Title: Homo sapiens B4DPV7 Cysteine--tRNA ligase, cytoplasmic

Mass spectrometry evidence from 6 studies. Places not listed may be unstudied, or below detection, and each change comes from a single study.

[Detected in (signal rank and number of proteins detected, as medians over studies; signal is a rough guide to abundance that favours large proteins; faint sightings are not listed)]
GAMG cells | #830 of 7400 (1 study)
TIG-3 cells | #800 of 6700 (1 study)
colon organoids | #770 of 3300 (1 study)
macrophages | #1400 of 3900 (1 study)
breast | #4600 of 7300 (1 study)

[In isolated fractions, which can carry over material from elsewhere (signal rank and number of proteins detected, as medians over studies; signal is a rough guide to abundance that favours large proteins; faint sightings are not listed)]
MHCC97L cells, extracellular vesicles | #180 of 1500 (1 study)
MHCCLM3 cells, extracellular vesicles | #210 of 1500 (1 study)